**rpsM Small ribosomal subunit protein uS13 in Flavobacterium johnsoniae**

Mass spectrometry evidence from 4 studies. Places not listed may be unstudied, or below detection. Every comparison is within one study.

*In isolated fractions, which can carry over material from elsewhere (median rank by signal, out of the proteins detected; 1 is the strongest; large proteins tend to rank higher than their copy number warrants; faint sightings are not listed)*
cultured cells, membranes; no. 43 of 1600 (1 study)
cultured cells, 70S ribosomes; no. 24 of 81 (1 study)
cultured cells, outer membrane; no. 270 of 1800 (1 study)
cultured cells, soluble fraction; no. 660 of 2400 (1 study)